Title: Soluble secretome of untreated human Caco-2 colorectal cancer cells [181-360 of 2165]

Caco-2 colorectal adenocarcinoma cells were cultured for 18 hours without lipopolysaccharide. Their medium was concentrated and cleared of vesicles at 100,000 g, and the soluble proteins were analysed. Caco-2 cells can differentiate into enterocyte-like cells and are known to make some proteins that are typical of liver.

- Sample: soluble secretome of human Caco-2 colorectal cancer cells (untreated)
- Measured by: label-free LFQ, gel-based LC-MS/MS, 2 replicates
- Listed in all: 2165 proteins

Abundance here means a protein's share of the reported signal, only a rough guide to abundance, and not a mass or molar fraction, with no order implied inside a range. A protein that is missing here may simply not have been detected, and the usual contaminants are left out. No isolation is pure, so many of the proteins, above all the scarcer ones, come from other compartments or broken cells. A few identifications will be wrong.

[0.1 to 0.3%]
Gene,Protein,Usual location
ACTN1,Alpha-actinin-1,cytoplasm and cytoskeleton
HNRNPD,Heterogeneous nuclear ribonucleoprotein D0,nucleus and cytoplasm
VCP,Transitional endoplasmic reticulum ATPase,cytoplasm and cytosol

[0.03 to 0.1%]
Gene,Description,Usual location
AARS1,"Alanine--tRNA ligase, cytoplasmic",cytoplasm and nucleus
ACAT2,"Acetyl-CoA acetyltransferase, cytosolic",cytoplasm and cytosol
ACLY,ATP-citrate synthase,cytoplasm and cytosol
ACTR3,Actin-related protein 3,cytoplasm and cytoskeleton
AKR1A1,Aldo-keto reductase family 1 member A1,cytoplasm and cytosol
ALDOC,Fructose-bisphosphate aldolase C,
ANG,Angiogenin,secreted and nucleus
ANXA2/ANXA2P2,Annexin A2,secreted and extracellular space
APEX1,DNA repair nuclease/redox regulator APEX1,nucleus and nucleolus
ARCN1,Coatomer subunit delta,cytoplasm and Golgi
ARHGDIA,Rho GDP-dissociation inhibitor 1,cytoplasm
ARPC3,Actin-related protein 2/3 complex subunit 3,cytoplasm and cytoskeleton
ASAH1,Acid ceramidase,lysosome and secreted
ATIC,Bifunctional purine biosynthesis protein ATIC,cytoplasm and cytosol
ATP6AP2,Renin receptor,endoplasmic reticulum and lysosome
BCAM,Basal cell adhesion molecule,cell membrane
BLVRB,Flavin reductase (NADPH),cytoplasm
C4BPA,C4b-binding protein alpha chain,secreted
CAP1/CAP2,Adenylyl cyclase-associated protein 1,cell membrane
CAPZB,F-actin-capping protein subunit beta,cytoplasm and cytoskeleton
CCT2,T-complex protein 1 subunit beta,cytoplasm
CCT3,T-complex protein 1 subunit gamma,cytoplasm
CCT4,T-complex protein 1 subunit delta,cytoplasm and melanosome
CCT5,T-complex protein 1 subunit epsilon,cytoplasm and cytoskeleton
CCT7,T-complex protein 1 subunit eta,cytoplasm
CD9,CD9 antigen,cell membrane and membrane
CFB,Complement factor B,secreted and cell surface
CHID1,Chitinase domain-containing protein 1,secreted and lysosome
COL5A2,Collagen alpha-2(V) chain,secreted and extracellular space
COTL1,Coactosin-like protein,cytoplasm and cytoskeleton
CPA2,Carboxypeptidase A2,secreted
CST1,Cystatin-SN,secreted
CTNNA1/CTNNA3,Catenin alpha-1,cytoplasm and cytoskeleton
CTSH,Pro-cathepsin H,lysosome
CYCS,Cytochrome c,mitochondrion
DAG1,Dystroglycan 1,secreted and extracellular space
DBI,Acyl-CoA-binding protein,endoplasmic reticulum and Golgi
DDT/DDTL,D-dopachrome decarboxylase,cytoplasm
DNAJB11,DnaJ homolog subfamily B member 11,endoplasmic reticulum
DPP3,Dipeptidyl peptidase 3,cytoplasm and cytosol
DYNC1H1,Cytoplasmic dynein 1 heavy chain 1,cytoplasm and cytoskeleton
EIF4A1,Eukaryotic initiation factor 4A-I,cytoplasm and perinuclear region
EIF5A/EIF5AL1/EIF5A2,Eukaryotic translation initiation factor 5A-1,cytoplasm and nucleus
EIF6,Eukaryotic translation initiation factor 6,cytoplasm and nucleus
ELAVL1/ELAVL2/ELAVL4,ELAV-like protein 1,cytoplasm and nucleus
EPRS1,Bifunctional glutamate/proline--tRNA ligase,cytoplasm and cytosol
ERAP1,Endoplasmic reticulum aminopeptidase 1,endoplasmic reticulum
FABP5/FABP5P3,Fatty acid-binding protein 5,cytoplasm and nucleus
FDPS,Farnesyl pyrophosphate synthase,cytoplasm
FLNC,Filamin-C,cytoplasm and membrane
FRAS1,Extracellular matrix organizing protein FRAS1,cell membrane
GALM,Galactose mutarotase,cytoplasm
GLB1/GLB1L,Beta-galactosidase,lysosome and cytoplasm
GLUD1,"Glutamate dehydrogenase 1, mitochondrial",mitochondrion and endoplasmic reticulum
GNPDA1,Glucosamine-6-phosphate deaminase 1,cytoplasm
GOT1,"Aspartate aminotransferase, cytoplasmic",cytoplasm
GOT2,"Aspartate aminotransferase, mitochondrial",mitochondrion and cell membrane
GRN,Progranulin,secreted and lysosome
GSR,"Glutathione reductase, mitochondrial",mitochondrion and cytoplasm
GSS,Glutathione synthetase,
H1-4,Histone H1.4,nucleus and chromosome
HDGF,Hepatoma-derived growth factor,nucleus and cytoplasm
HEXA,Beta-hexosaminidase subunit alpha,lysosome
HMGB1/HMGB1P1,High mobility group protein B1,nucleus and chromosome
HNRNPA3,Heterogeneous nuclear ribonucleoprotein A3,nucleus
HNRNPF,Heterogeneous nuclear ribonucleoprotein F,nucleus and nucleoplasm
HNRNPL,Heterogeneous nuclear ribonucleoprotein L,nucleus and nucleoplasm
HSPA4,Heat shock 70 kDa protein 4,cytoplasm
HSPD1,"60 kDa heat shock protein, mitochondrial",mitochondrion
HSPH1,Heat shock protein 105 kDa,cytoplasm
IGFBP6,Insulin-like growth factor-binding protein 6,secreted
ILF2,Interleukin enhancer-binding factor 2,nucleus and nucleolus
IQGAP1,Ras GTPase-activating-like protein IQGAP1,cell membrane and nucleus
JUP,Junction plakoglobin,
KARS1,Lysine--tRNA ligase,cytoplasm and cytosol
LCP1,Plastin-2,cytoplasm and cytoskeleton
LDLR,Low-density lipoprotein receptor,cell membrane and membrane
LGMN,Legumain,lysosome
LMNB1,Lamin-B1,nucleus
LSR,Lipolysis-stimulated lipoprotein receptor,cell membrane and cell junction
LTA4H,Leukotriene A-4 hydrolase,cytoplasm
MAN1A1,"Mannosyl-oligosaccharide 1,2-alpha-mannosidase IA",Golgi
MANF,Mesencephalic astrocyte-derived neurotrophic factor,secreted and endoplasmic reticulum
MAPRE1,Microtubule-associated protein RP/EB family member 1,cytoplasm and cytoskeleton
MEP1A,Meprin A subunit alpha,membrane
MOB4,MOB-like protein phocein,cytoplasm and perinuclear region
MYDGF,Myeloid-derived growth factor,secreted and endoplasmic reticulum
MYL6,Myosin light polypeptide 6,
NAALAD2,N-acetylated-alpha-linked acidic dipeptidase 2,cell membrane
NAMPT,Nicotinamide phosphoribosyltransferase,nucleus and cytoplasm
NHERF1,Na(+)/H(+) exchange regulatory cofactor NHE-RF1,cytoplasm and apical cell membrane
NID1,Nidogen-1,secreted and extracellular space
NRCAM,Neuronal cell adhesion molecule,cell membrane and cell projection
NUDT21,Cleavage and polyadenylation specificity factor subunit 5,nucleus and cytoplasm
NUDT5,ADP-sugar pyrophosphatase,nucleus
ORM1,Alpha-1-acid glycoprotein 1,secreted
PA2G4,Proliferation-associated protein 2G4,cytoplasm and nucleus
PARP1,Poly [ADP-ribose] polymerase 1,chromosome and nucleus
PCBP1/PCBP4,Poly(rC)-binding protein 1,nucleus and cytoplasm
PCMT1,Protein-L-isoaspartate(D-aspartate) O-methyltransferase,cytoplasm and cytosol
PCNA,Proliferating cell nuclear antigen,nucleus
PDCD6IP,Programmed cell death 6-interacting protein,cytoplasm and cytosol
PEPD,Xaa-Pro dipeptidase,
PLEC,Plectin,cytoplasm and cytoskeleton
PLIN3,Perilipin-3,lipid droplet and endosome membrane
PLS3,Plastin-3,cytoplasm
PLXNB2,Plexin-B2,cell membrane
PNP,Purine nucleoside phosphorylase,cytoplasm
PODXL,Podocalyxin,apical cell membrane and cell projection
PRDX3,"Thioredoxin-dependent peroxide reductase, mitochondrial",mitochondrion and cytoplasm
PRDX4,Peroxiredoxin-4,cytoplasm and endoplasmic reticulum
PROCR,Endothelial protein C receptor,membrane
PSMA1,Proteasome subunit alpha type-1,cytoplasm and nucleus
PSMA2,Proteasome subunit alpha type-2,cytoplasm and nucleus
PSMA3,Proteasome subunit alpha type-3,cytoplasm and nucleus
PSMA5,Proteasome subunit alpha type-5,cytoplasm and nucleus
PSMA6,Proteasome subunit alpha type-6,cytoplasm and nucleus
PSMA7/PSMA8,Proteasome subunit alpha type-7,cytoplasm and nucleus
PSMB1,Proteasome subunit beta type-1,cytoplasm and nucleus
PSMB2,Proteasome subunit beta type-2,cytoplasm and nucleus
PSMB3,Proteasome subunit beta type-3,cytoplasm and nucleus
PSMB4,Proteasome subunit beta type-4,cytoplasm and nucleus
PSMB5,Proteasome subunit beta type-5,cytoplasm and nucleus
PSPH,Phosphoserine phosphatase,cytoplasm and cytosol
PTK7,Inactive tyrosine-protein kinase 7,membrane and cell junction
PTPRF,Receptor-type tyrosine-protein phosphatase F,membrane
PTPRK,Receptor-type tyrosine-protein phosphatase kappa,cell junction and adherens junction
PVR,Poliovirus receptor,cell membrane and secreted
PYGB,"Glycogen phosphorylase, brain form",
PYGL,"Glycogen phosphorylase, liver form",cytoplasm and cytosol
RACK1,Small ribosomal subunit protein RACK1,cell membrane and cytoplasm
RBMX,"RNA-binding motif protein, X chromosome",nucleus
RDX,Radixin,cell membrane and cytoplasm
REG4,Regenerating islet-derived protein 4,secreted
RNASE4,Ribonuclease 4,secreted
RNASET2,Ribonuclease T2,secreted and lysosome
RNH1,Ribonuclease inhibitor,cytoplasm and nucleus
RPL12,Large ribosomal subunit protein uL11,cytoplasm
RPS12,Small ribosomal subunit protein eS12,cytoplasm and nucleus
RPS16,Small ribosomal subunit protein uS9,cytoplasm and nucleus
RPS18,Small ribosomal subunit protein uS13,cytoplasm
RPSA,Small ribosomal subunit protein uS2,cell membrane and cytoplasm
S100A10,Protein S100-A10,
S100A11,Protein S100-A11,cytoplasm and nucleus
SDC4,Syndecan-4,membrane and secreted
SDCBP,Syntenin-1,cell junction and focal adhesion
SERPINB1/SERPINI2,Leukocyte elastase inhibitor,secreted and cytoplasm
SF3B3,Splicing factor 3B subunit 3,nucleus
SFN,14-3-3 protein sigma,cytoplasm and nucleus
SFPQ,"Splicing factor, proline- and glutamine-rich",nucleus and cytoplasm
SIAE,Sialate O-acetylesterase,lysosome and cytoplasm
SLPI,Antileukoproteinase,secreted
SNRPD1,Small nuclear ribonucleoprotein Sm D1,cytoplasm and cytosol
SOD1,Superoxide dismutase [Cu-Zn],cytoplasm and nucleus
SPINT1,Kunitz-type protease inhibitor 1,secreted and cytoplasm
SSB,Lupus La protein,nucleus
ST6GAL1,"Beta-galactoside alpha-2,6-sialyltransferase 1",Golgi and secreted
STC2,Stanniocalcin-2,secreted
STIP1,Stress-induced-phosphoprotein 1,cytoplasm and nucleus
SUMF2,Inactive C-alpha-formylglycine-generating enzyme 2,endoplasmic reticulum
TAGLN,Transgelin,cytoplasm
TBCA,Tubulin-specific chaperone A,cytoplasm and cytoskeleton
TCP1,T-complex protein 1 subunit alpha,cytoplasm and cytosol
TPM4,Tropomyosin alpha-4 chain,cytoplasm and cytoskeleton
TRIM28,Transcription intermediary factor 1-beta,nucleus
TSN,Translin,cytoplasm and nucleus
TUBB/TUBB8B,Tubulin beta chain,cytoplasm and cytoskeleton
TXNDC5,Thioredoxin domain-containing protein 5,endoplasmic reticulum
UBA1,Ubiquitin-like modifier-activating enzyme 1,cytoplasm and mitochondrion
UBE2L3,Ubiquitin-conjugating enzyme E2 L3,nucleus and cytoplasm
UBE2N,Ubiquitin-conjugating enzyme E2 N,nucleus and cytoplasm
UBE2V1,Ubiquitin-conjugating enzyme E2 variant 1,nucleus
UGP2,UTP--glucose-1-phosphate uridylyltransferase,cytoplasm
VCL,Vinculin,cell membrane and cell junction
WDR1,WD repeat-containing protein 1,cytoplasm and cytoskeleton
YWHAG,14-3-3 protein gamma,cytoplasm and cytosol
YWHAH,14-3-3 protein eta,